## NDRG3 – Protein NDRG3, Homo sapiens (entries 1 to 265 of 797)

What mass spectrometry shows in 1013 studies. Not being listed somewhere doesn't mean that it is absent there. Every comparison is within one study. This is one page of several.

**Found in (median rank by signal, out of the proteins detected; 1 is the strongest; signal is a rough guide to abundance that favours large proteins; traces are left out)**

• SCaBER cells | no. 570 of 5400 (1 study)
• cerebellum | no. 500 of 3700 (5 studies, 330 to 960)
• temporal cortex | no. 590 of 4800 (2 studies, 490 to 700)
• QH cells | no. 540 of 3500 (1 study)
• SK-BR-3 cells | no. 800 of 5600 (3 studies, 520 to 960)
• QBI-293 cells | no. 910 of 7000 (1 study)
• NCI-H660 cells | no. 1100 of 9500 (1 study)
• medulloblastoma tumor | no. 1100 of 8300 (1 study)
• OVSAHO cells | no. 860 of 5000 (1 study)
• sperm | no. 790 of 4000 (7 studies, 390 to 1700)
• lymphoma cell lines | no. 1200 of 9100 (1 study)
• KM12SM cells | no. 1100 of 6700 (1 study)
• KM12C cells | no. 1100 of 6800 (1 study)
• telencephalic organoids | no. 1000 of 5900 (1 study)
• prostate tumor orthograft (Homo sapiens with Mus musculus) | no. 740 of 3000 (1 study)
• frontal cortex | no. 810 of 3500 (6 studies, 600 to 1700)
• H1299 cells | no. 1200 of 7300 (3 studies, 1000 to 2500)
• Flp-In 293 cells | no. 1200 of 7700 (1 study)
• premotor cortex | no. 840 of 3700 (1 study)
• MNT-1 cells | no. 1100 of 5800 (2 studies, 860 to 1300)
• medulloblastoma | no. 1300 of 7700 (2 studies, 1100 to 1500)
• stem cell-derived cardiomyocyte aggregates | no. 920 of 4000 (1 study)
• VL-17A cells | no. 1100 of 6100 (1 study)
• GAMG cells | no. 1200 of 7000 (2 studies, 1200 to 1300)
• dental pulp stem cells | no. 980 of 4400 (1 study)
• SNU-475 cells | no. 480 of 1000 (1 study)
• EBC-1 cells | no. 1100 of 5000 (2 studies, 840 to 1300)
• A431/CCKBR cells | no. 910 of 3500 (1 study)
• HBEC3-KT cells | no. 1100 of 4600 (1 study)
• dentate gyrus | no. 1100 of 4900 (1 study)
• kidney endothelial cells | no. 1500 of 8500 (1 study)
• JHOC-5 cells | no. 1300 of 6900 (2 studies, 1200 to 1400)
• VCaP cells | no. 1300 of 6300 (2 studies, 1000 to 1500)
• UM-UC-3 cells | no. 1000 of 4100 (2 studies, 870 to 1200)
• LGG275 astrocytoma cells | no. 1200 of 5300 (1 study)
• brain endothelial cells | no. 1500 of 8500 (1 study)
• HEK293 Flp-In cells | no. 1500 of 8400 (1 study)
• OE33 cells | no. 1100 of 4600 (2 studies, 560 to 1600)
• substantia nigra | no. 1200 of 4800 (3 studies, 960 to 1400)
• MO3.13 cells | no. 840 of 2600 (2 studies, 810 to 880)
• hippocampal graft (Homo sapiens with Mus musculus) | no. 1500 of 7600 (1 study)
• NCI-H2030 cells | no. 1300 of 5600 (2 studies, 820 to 1700)
• EGI-1 cells | no. 1300 of 5800 (1 study)
• SKOV3-IP1 cells | no. 1300 of 6300 (1 study)
• LX-2 cells | no. 1400 of 7300 (2 studies, 1300 to 1600)
• T24 cells | no. 1400 of 6400 (2 studies, 1300 to 1400)
• LNCaP cells | no. 1300 of 6100 (6 studies, 880 to 3000)
• amygdala | no. 710 of 1700 (1 study)
• HCT-15 cells | no. 1300 of 5900 (2 studies, 990 to 1700)
• cardiac endothelial cells | no. 1600 of 8400 (1 study)
• HFFF-TERT fibroblasts (Homo sapiens with human cytomegalovirus) | no. 1300 of 5800 (1 study)
• bladder cancer cell lines | no. 1200 of 4900 (1 study)
• H1792 cells | no. 940 of 2900 (1 study)
• SCC61 cells | no. 1000 of 3300 (1 study)
• COR-L24 cells | no. 1600 of 8500 (1 study)
• SK-MEL-239 cells | no. 1200 of 4700 (1 study)
• SK-OV-3 cells | no. 1100 of 3900 (5 studies, 920 to 1900)
• frontal lobe | no. 990 of 3000 (1 study)
• cultured breast cell line | no. 1500 of 6900 (1 study)
• motor cortex | no. 1000 of 3000 (1 study)
• PC-3 cells | no. 1500 of 6400 (9 studies, middle half 1200 to 1500)
• MFM223 and MDA-MB-231 cells | no. 1500 of 6900 (1 study)
• HFE145 cells | no. 900 of 2400 (1 study)
• lung endothelial cells | no. 1700 of 8500 (1 study)
• U2OS cells | no. 1500 of 6400 (15 studies, middle half 1100 to 2300)
• liver endothelial cells | no. 1700 of 8400 (1 study)
• prostate | no. 1300 of 4700 (2 studies, 1200 to 1300)
• HEL92.1.7 cells | no. 1400 of 5800 (1 study)
• sensorimotor cortex | no. 1100 of 3200 (1 study)
• white matter | no. 1000 of 3100 (4 studies, 550 to 1300)
• Jurkat cells | no. 1500 of 6200 (17 studies, middle half 1300 to 2000)
• double-positive cells | no. 1400 of 5800 (1 study)
• brainstem | no. 1200 of 4000 (1 study)
• right ventricle myocardium | no. 970 of 2600 (1 study)
• blood outgrowth endothelial cells | no. 1700 of 8300 (1 study)
• lung tumor | no. 1500 of 6600 (3 studies, 1100 to 2600)
• N/TERT keratinocytes | no. 1300 of 4700 (1 study)
• parietal cortex | no. 1200 of 3700 (1 study)
• LS1034 cells | no. 1700 of 7900 (1 study)
• DU145 cells | no. 1500 of 6200 (2 studies, 1200 to 1800)
• hippocampus | no. 1200 of 4100 (4 studies, 830 to 2500)
• U-87 MG cells | no. 1700 of 7900 (2 studies, 1500 to 1900)
• OECM-1 cells | no. 1600 of 6700 (1 study)
• A549-ACE2 cells (Homo sapiens with Severe acute respiratory syndrome-related coronavirus) | no. 1500 of 5700 (1 study)
• HaCaT cells | no. 1400 of 4900 (6 studies, 710 to 3000)
• LS180 cells | no. 2100 of 11000 (1 study)
• HMC3 cells | no. 1800 of 8100 (2 studies, 1200 to 2300)
• endothelial colony forming cells | no. 1800 of 8300 (1 study)
• cerebral cortex | no. 1500 of 5500 (5 studies, 670 to 1800)
• neurons | no. 1500 of 5800 (1 study)
• LPS141 cells | no. 1600 of 6600 (1 study)
• mesangial cells | no. 1700 of 6800 (1 study)
• BLM cells | no. 1800 of 7700 (1 study)
• middle temporal gyrus | no. 1100 of 3200 (1 study)
• A2780 cells | no. 1700 of 7300 (3 studies, 1400 to 2600)
• jejunal mucosa | no. 1600 of 6400 (1 study)
• LNCaP AI cells | no. 1700 of 6700 (1 study)
• A431 cells | no. 1600 of 6200 (4 studies, 660 to 2300)
• SW620 cells | no. 1700 of 6500 (5 studies, 1500 to 2000)
• HT-29 cells | no. 1800 of 7500 (5 studies, 880 to 3400)
• SUIT-2.028 cells | no. 860 of 1700 (1 study)
• 143B cells | no. 1400 of 4500 (1 study)
• SW1463 cells | no. 1900 of 8600 (1 study)
• IGROV1 cells | no. 1500 of 5200 (1 study)
• urothelial tumoroids | no. 1300 of 3800 (1 study)
• Kasumi-1 cells | no. 1500 of 5200 (2 studies, 1100 to 1900)
• HCC1937 cells | no. 1300 of 4100 (1 study)
• HEK293A cells | no. 1400 of 4400 (1 study)
• BEAS-2B cells | no. 1500 of 5100 (2 studies)
• H441 cells | no. 1800 of 7700 (2 studies, 1600 to 2100)
• SK-MEL-147 cells | no. 1900 of 8000 (1 study)
• temporal lobe | no. 1300 of 3800 (1 study)
• Patu-T cells | no. 1100 of 2800 (1 study)
• NCI-H292 cells | no. 1600 of 6000 (1 study)
• high-grade glioma | no. 1500 of 4600 (1 study)
• KURAMOCHI cells | no. 1500 of 5100 (1 study)
• OV81.2 cells | no. 1800 of 7200 (1 study)
• SQ20B cells | no. 1200 of 3200 (1 study)
• neural stem cells | no. 2000 of 8400 (2 studies, 1900 to 2100)
• RD cells | no. 1900 of 7700 (2 studies, 920 to 2900)
• HT-1080 cells | no. 1500 of 5000 (5 studies, 1400 to 3500)
• SW480 cells | no. 1800 of 6700 (8 studies, middle half 1600 to 2400)
• microglia | no. 1800 of 7200 (1 study)
• germinal vesicle oocytes | no. 1700 of 6000 (1 study)
• ME-1 cells | no. 1700 of 5800 (1 study)
• T47D cells | no. 1400 of 4300 (8 studies, middle half 1100 to 1800)
• oocytes | no. 960 of 1900 (1 study)
• jejunal enteroids | no. 1800 of 6700 (1 study)
• Panc-1 cells | no. 1700 of 5900 (7 studies, 880 to 2000)
• SNU-C5 cells (Homo sapiens with Escherichia coli) | no. 2100 of 9100 (1 study)
• ECRF24 cells | no. 1300 of 3300 (1 study)
• iPSC-derived midbrain dopaminergic neurons | no. 1800 of 6800 (2 studies, 1600 to 2100)
• urothelial tumor cells | no. 1400 of 3700 (1 study)
• thoracic aorta | no. 1800 of 6800 (1 study)
• fibroblasts (Homo sapiens with human cytomegalovirus) | no. 1800 of 6600 (1 study)
• SK-MEL-28 cells | no. 2300 of 11000 (1 study)
• LP-1 cells | no. 2000 of 8100 (1 study)
• pancreatic cancer cells | no. 1900 of 7000 (2 studies, 1700 to 2100)
• SK-MEL-2 cells | no. 1800 of 6600 (1 study)
• bronchial epithelial cells (Homo sapiens with Severe acute respiratory syndrome-related coronavirus) | no. 1700 of 5400 (1 study)
• CCRF-CEM cells | no. 1400 of 3600 (1 study)
• LN-229 cells | no. 1200 of 2900 (1 study)
• SNU-C5 cells | no. 2000 of 8000 (1 study)
• A1847 cells | no. 1500 of 4400 (1 study)
• memory T cells | no. 1700 of 5500 (1 study)
• colon goblet cells | no. 1900 of 6800 (1 study)
• ES-2 cells | no. 1600 of 4800 (1 study)
• MCF10A cells | no. 1800 of 6000 (8 studies, middle half 1600 to 2200)
• Huh1 cells | no. 1800 of 5900 (2 studies, 1700 to 1800)
• PL-21 cells | no. 1700 of 5700 (1 study)
• neural progenitor cells | no. 2000 of 7300 (3 studies, 1300 to 2200)
• bronchial epithelial cells (Homo sapiens with Severe acute respiratory syndrome coronavirus 2) | no. 1700 of 5400 (1 study)
• jejunal enterocytes | no. 1800 of 6200 (1 study)
• MelJuSo cells | no. 1900 of 6700 (1 study)
• bronchial epithelial cells | no. 1700 of 5500 (1 study)
• HUVEC-CS cells | no. 1800 of 5900 (1 study)
• Hs 766T cells | no. 1100 of 2400 (2 studies, 1000 to 1300)
• pluripotent stem cell-derived neurons | no. 1500 of 4100 (1 study)
• MDA-MB-231-LM2 cells | no. 1800 of 5600 (1 study)
• cancer-associated fibroblasts | no. 1900 of 6700 (2 studies)
• cortical organoids | no. 1600 of 4900 (4 studies, 1400 to 1900)
• HEK293 cells | no. 1800 of 6000 (44 studies, middle half 1500 to 2200)
• B-ALL cells | no. 1000 of 1800 (1 study)
• ALL-SIL cells | no. 1400 of 3300 (1 study)
• 2-cell embryo | no. 1800 of 6100 (1 study)
• KARPAS-45 cells | no. 1400 of 3400 (1 study)
• MOLM-13 cells | no. 1800 of 5800 (3 studies, 1400 to 2700)
• NBL-S cells | no. 1500 of 3900 (1 study)
• OCI-AML5 cells | no. 1800 of 5900 (1 study)
• HAP1 cells | no. 2000 of 7000 (12 studies, middle half 1600 to 2700)
• HMEC-1 cells | no. 1400 of 3300 (1 study)
• NCI-H1650 cells | no. 1400 of 3300 (1 study)
• RCC4 cells | no. 1900 of 6300 (1 study)
• BT-20 cells | no. 1900 of 6000 (2 studies, 810 to 2900)
• Caco-2 cells | no. 1700 of 4900 (6 studies, 1300 to 3200)
• EA.hy926 cells | no. 2200 of 7900 (2 studies, 1300 to 3000)
• HepG2 cells | no. 1900 of 6200 (19 studies, middle half 1400 to 2300)
• SK-N-BE(2)-C cells | no. 1700 of 4700 (1 study)
• iPSC-derived microglia | no. 2000 of 6500 (3 studies, 1800 to 2400)
• SH-SY5Y cells | no. 2100 of 7300 (14 studies, middle half 1500 to 2900)
• patient-derived glioblastoma cells | no. 1600 of 4100 (1 study)
• occipital cortex | no. 1500 of 3800 (1 study)
• NCI-H1975 cells | no. 1800 of 5500 (2 studies, 1700 to 1900)
• 22Rv1 cells | no. 1800 of 5200 (7 studies, 990 to 2900)
• JSQ-3 cells | no. 1400 of 3300 (1 study)
• hTERT RPE-1 cells | no. 2100 of 7100 (3 studies, 1800 to 2200)
• aortic endothelial cells | no. 1900 of 6100 (2 studies, 1500 to 2400)
• A549 cells (Homo sapiens with Severe acute respiratory syndrome coronavirus 2) | no. 1500 of 3600 (3 studies, 1300 to 3400)
• HD-MB03 cells | no. 1600 of 4300 (2 studies, 1100 to 2100)
• glioma stem cells | no. 2300 of 8500 (2 studies, 2200 to 2400)
• JJN-3 cells | no. 2300 of 8400 (1 study)
• OVCAR-3 cells | no. 2300 of 8700 (2 studies, 1700 to 2800)
• NB1 cells | no. 2300 of 8300 (2 studies, 1400 to 3100)
• HUVEC | no. 2000 of 6500 (5 studies, 1800 to 2100)
• coronary artery endothelial cells | no. 1700 of 4700 (3 studies, 1200 to 2100)
• placenta barrier model | no. 2100 of 7000 (1 study)
• MDA-MB-468 cells | no. 1900 of 5600 (5 studies, 1400 to 2800)
• AC16 cells (Homo sapiens with Severe acute respiratory syndrome coronavirus 2) | no. 1600 of 4400 (1 study)
• HEL cells | no. 1800 of 5500 (1 study)
• A549-ACE2 cells | no. 1900 of 5700 (3 studies, 1600 to 3800)
• Hs 578T cells | no. 1900 of 5500 (1 study)
• AC16 cells | no. 2000 of 6500 (2 studies, 2000 to 2100)
• keratinocytes | no. 1600 of 4100 (6 studies, 990 to 2000)
• intestinal organoid monolayers (Homo sapiens with microbial community) | no. 2000 of 6300 (1 study)
• HFF-1 cells (Homo sapiens with Monkeypox virus) | no. 1400 of 3000 (1 study)
• A549-ACE2 cells (Homo sapiens with Severe acute respiratory syndrome coronavirus 2) | no. 1900 of 5700 (3 studies, 1500 to 3600)
• LM2 cells | no. 2200 of 7400 (1 study)
• CD4+CCR6+ T cells | no. 1800 of 5000 (1 study)
• glioblastoma tumor | no. 1400 of 3100 (1 study)
• Huh-7 Lunet cells | no. 1300 of 2700 (1 study)
• olfactory bulb | no. 1400 of 3000 (2 studies, 1200 to 1700)
• A549 cells | no. 2000 of 6300 (27 studies, middle half 1600 to 2400)
• brain | no. 1700 of 4700 (5 studies, 560 to 3600)
• D283 Med cells | no. 2500 of 9600 (1 study)
• pancreatic cancer cell lines | no. 1500 of 3500 (1 study)
• endothelial cells | no. 1700 of 4300 (1 study)
• NLF cells | no. 1500 of 3600 (1 study)
• CD8+ CAR-T cells | no. 2100 of 6400 (1 study)
• kidney tubular epithelial cells | no. 2500 of 9200 (1 study)
• OE19 cells | no. 1500 of 3200 (1 study)
• Caki-2 cells | no. 1500 of 3300 (1 study)
• KM12L4a cells | no. 1900 of 5600 (1 study)
• lentoid bodies | no. 2400 of 8700 (1 study)
• MIA PaCa-2 cells | no. 1900 of 5200 (9 studies, middle half 1700 to 2200)
• CD8+ T cell clones | no. 1400 of 2800 (1 study)
• intrahepatic cholangiocarcinoma cell lines | no. 1300 of 2700 (1 study)
• SUIT-2 cells | no. 1300 of 2500 (1 study)
• iPSC-derived myoblasts | no. 2000 of 5700 (1 study)
• iPSC-derived neurons | no. 2200 of 6800 (6 studies, 1700 to 2800)
• induced pluripotent stem cells | no. 2300 of 7700 (14 studies, middle half 2100 to 2800)
• PEER cells | no. 1500 of 3400 (1 study)
• pericytes (Homo sapiens with Severe acute respiratory syndrome coronavirus 2) | no. 2100 of 6500 (1 study)
• iPSC-derived astrocytes | no. 2200 of 6900 (2 studies, 1500 to 2900)
• OPM-2 cells | no. 2400 of 8100 (1 study)
• iPSC-derived cortical neurons | no. 2000 of 5500 (2 studies, 1600 to 2300)
• SIG-M5 cells | no. 2000 of 5800 (1 study)
• BT-549 cells | no. 2000 of 5900 (4 studies, 1900 to 2400)
• HSB-2 cells | no. 1500 of 3300 (1 study)
• OMM2.5 cells | no. 1500 of 3400 (1 study)
• NCI-H838 cells | no. 1500 of 3100 (1 study)
• granulosa cells | no. 1900 of 5200 (2 studies, 1700 to 2100)
• A549 cells (Homo sapiens with Influenza B virus) | no. 2000 of 5300 (1 study)
• naive T cells | no. 2000 of 5400 (1 study)
• DKFZ-BT66 cells | no. 2000 of 5700 (1 study)
• mammary xenograft tumor (Homo sapiens with Mus musculus) | no. 2400 of 8100 (1 study)
• trophoblast stem cells | no. 1900 of 5200 (2 studies, 1300 to 2600)
• BE(2)-C cells | no. 2000 of 5400 (2 studies, 1000 to 2900)
• pancreatic stellate cells | no. 1700 of 4200 (1 study)
• skin tumor | no. 2200 of 6500 (1 study)
• pericytes (Homo sapiens with Human immunodeficiency virus 1 with Severe acute respiratory syndrome coronavirus 2) | no. 2200 of 6500 (1 study)
• HFF-1 cells | no. 1900 of 4700 (4 studies, 1500 to 2900)
• interventricular septum | no. 2000 of 5400 (1 study)
• Huh7 cells (Homo sapiens with SARS coronavirus) | no. 2200 of 6500 (1 study)
• LS174T cells | no. 1900 of 4700 (2 studies, 1700 to 2000)
• NIH:OVCAR-3 cells | no. 1900 of 4900 (1 study)
• CaOV3 cells | no. 1900 of 5000 (1 study)
• HGEK-16 gingival keratinocytes (Homo sapiens with Aggregatibacter aphrophilus with Aggregatibacter actinomycetemcomitans) | no. 1600 of 3300 (1 study)
• iPSC-derived endothelial cells | no. 2300 of 6700 (1 study)
• iPS cells | no. 2300 of 7100 (2 studies, 1700 to 3000)
• NCI-H929 cells | no. 2500 of 8500 (1 study)
• SK-N-BE(2) cells | no. 2200 of 6600 (2 studies, 1800 to 2700)
• aortic valve | no. 1700 of 3800 (1 study)
• H1975 cells | no. 1500 of 3000 (1 study)
• iPSC-derived dopaminergic neurons | no. 2600 of 8800 (1 study)
• LOUCY cells | no. 1700 of 3600 (1 study)